## PPP3R1 Protein phosphatase 3 regulatory subunit B, alpha, Sus scrofa [A0A4X1WA18]

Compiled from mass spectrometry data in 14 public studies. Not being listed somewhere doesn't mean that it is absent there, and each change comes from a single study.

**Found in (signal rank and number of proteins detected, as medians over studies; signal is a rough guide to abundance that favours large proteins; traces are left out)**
- skeletal muscle: #100 of 780 (1 study)
- caudate nucleus: #290 of 5100 (1 study)
- cerebral cortex: #290 of 4600 (1 study)
- fermented sausage (Sus scrofa with Lactococcus lactis): #260 of 1900 (1 study)
- skeletal muscle: #530 of 3000 (1 study)
- longissimus dorsi muscle: #1000 of 5100 (1 study)
- pancreas: #1700 of 6900 (1 study)
- pancreatic ductal organoids: #2000 of 8300 (1 study)
- lung: #1700 of 4600 (1 study)
- lung lower lobe: #1700 of 3200 (1 study)
- lung upper lobe: #1700 of 2900 (1 study)
- liver: #2300 of 5600 (1 study)
- endometrium: #2700 of 5100 (1 study)
- proximal colon: #2300 of 3500 (1 study)
- anterior pituitary cells: #3200 of 6400 (1 study)
- heart left ventricle: #2400 of 3500 (1 study)

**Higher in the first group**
- longissimus dorsi muscle of large-body Lijiang pigs | 6 months vs 0 months old, large-body Lijiang pigs | 2.5x (n=3)
- longissimus dorsi muscle of small-body Lijiang pigs | 6 months vs 0 months old, small-body Lijiang pigs | 2.1x (n=3)